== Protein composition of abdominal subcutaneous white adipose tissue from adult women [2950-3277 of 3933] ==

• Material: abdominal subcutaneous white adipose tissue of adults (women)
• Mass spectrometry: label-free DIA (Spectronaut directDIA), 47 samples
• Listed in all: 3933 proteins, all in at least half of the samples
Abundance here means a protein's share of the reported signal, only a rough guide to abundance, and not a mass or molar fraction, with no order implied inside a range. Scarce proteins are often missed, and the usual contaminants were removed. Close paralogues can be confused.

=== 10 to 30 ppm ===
• AADAC
• ABCB10
• ABCF3
• ABHD10
• ABLIM3
• ACAD8
• ACTN3
• ADAMTSL4
• ADPRS
• AFG2B
• AGPS
• AGT
• ALDH1L2
• AMPD3
• ANGPTL2
• AQR
• ARF6
• ARFGAP1
• ARHGAP10
• ARIH1
• ARMC6
• ARSD
• ATG16L1
• ATP11C
• ATP6AP1
• ATP9A
• ATRN
• BARGIN/SH3BP1
• BCAS2
• BCKDHB
• BDH1
• BRAT1
• BUB3
• BYSL
• C11orf68
• C19orf25
• C1orf198
• C1QB
• C8orf82
• CAD
• CADM3
• CAPN7
• CARD19
• CASP6
• CBX3
• CC2D1A
• CCDC88A
• CD200
• CD99
• CELF2
• CFHR2/CFHR1
• CHD4
• CHMP2A
• CIAPIN1
• CKAP5
• CLPX
• CLSTN2
• CNBP
• CNN1
• CNOT1
• COG4
• COL12A1
• COPS6
• COX20
• CPN1
• CPOX
• CPSF3
• CRK
• CSNK1G1
• CSNK1G3
• CSNK2A1
• CTBP2
• CTNNBL1
• CTSH
• CYP7B1
• DAAM2
• DCAF1
• DCAF8
• DCLK1
• DCTN4
• DDX20
• DEK
• DGAT2
• DHX29
• DHX30
• DIS3L2
• DMXL1
• DNAJA1
• DNAJA2
• DNAJB2
• DOCK6
• DST
• EIF1
• EIF2A
• EIF2AK2
• EIF3D
• ELP1
• ELP3
• EMC2
• EML1
• ENSEMBL:ENSBTAP00000024462
• EPN3
• ERC1
• FAF1
• FBXO7
• FGGY
• FHIT
• FKBP15
• FKBP4
• FN3K
• FUT11
• FXN
• G3BP2
• GALM
• GALT
• GCA
• GDA
• GDAP2
• GGH
• GHDC
• GMPR
• GNAI3
• GNB4
• GOLPH3L
• GUCY1B1
• HABP2
• HACL1
• HBQ1
• HCK
• HLA-B
• HNRNPF
• HOOK3
• HPSE
• HRAS
• HSD17B8
• HSPH1
• HTT
• IGLV3-9
• INPPL1
• IPO11
• ISCU
• ITFG1
• ITGA2
• ITGB2
• JCAD
• KLKB1
• LARS1
• LGALS9
• LIMD1
• LRBA
• LRRC40
• LRRC57
• LSG1
• LYRM1
• MAD1L1
• MAP1A
• MAP2K6
• MAPK9
• MAPT
• MARK1
• MARS1
• MCF2L
• MCMBP
• MFF
• MFN1
• MFSD14B
• MLST8
• MMP9
• MMS19
• MOCS3
• MON2
• MPDU1
• MPDZ
• MPZL1
• MRPS2
• MRPS24
• MSR1
• MTMR6
• MTMR9
• MTREX
• MX1
• MYCBP2
• MYO1F
• MYO5A
• MYZAP
• NCBP1
• NDUFA5
• NDUFB6
• NEDD4
• NFIC
• NHLRC3
• NIN
• NMT1
• NOP56
• NT5DC1
• NUDC
• NUDT4B/NUDT10/NUDT11/…
• NUP205
• NUP43
• NUP50
• OSGEP
• OXSR1
• P4HA2
• PADI4
• PANK4
• PAPSS2
• PARP4
• PBLD
• PDK4
• PDLIM4
• PDPR
• PDS5B
• PELP1
• PEX19
• PI16
• PI4KB
• PIK3C3
• PLD2
• PLEKHA5
• PLIN2
• PLOD1
• PLXDC2
• PLXNA2
• PNN
• PODXL
• PPFIA1
• PPIE
• PPM1L
• PPP1R12C
• PPP1R2/PPP1R2B
• PTBP3
• PTGR1
• PTPN23
• PTPRF
• PYGM
• RAB1B
• RAB43
• RAF1
• RANBP2
• RAP1GDS1
• RBM12
• RBM15
• RBM47
• RBMX
• RCC2
• RECK
• RELA
• RNF213
• S100A11
• SAFB2
• SARNP
• SART3
• SASH1
• SCAMP1
• SCFD2
• SCIN
• SEC23B
• SEC24A
• SERPINA7
• SF3B2
• SHTN1
• SLC1A3
• SLC27A2
• SLC4A4
• SLC9A1
• SMARCC2
• SMC3
• SNRPD2
• SNX8
• SORBS2
• SOWAHC
• SRP72
• SRPRB
• SRRM2
• SSBP2/SSBP3
• SSRP1
• STARD7
• STAT2
• STXBP2
• SYDE1
• SYNE2
• TACC1
• TAF15
• TATDN1
• TBC1D5
• TBCE
• TCOF1
• TCP11L1
• TEP1
• TERF2IP
• TGOLN2
• THOP1
• TIMM44
• TMX1
• TMX2
• TOMM40
• TOP2B
• TRAF2
• TRAF6
• TRIOBP
• TTC38
• TTC7B
• TUBGCP2
• TXLNG
• TYRO3
• UBE2J1
• UBTF
• UCHL3
• UQCC1
• UQCC3
• USP10
• USP19
• USP39
• USP9X
• VCPIP1
• VPS35L
• VTI1B
• WASH3P/WASH2P
• WDR26
• WDR55
• WDR82
• WFS1
• WWOX
• XPOT
• XRN1
• YY1
• ZFYVE21
• ZZEF1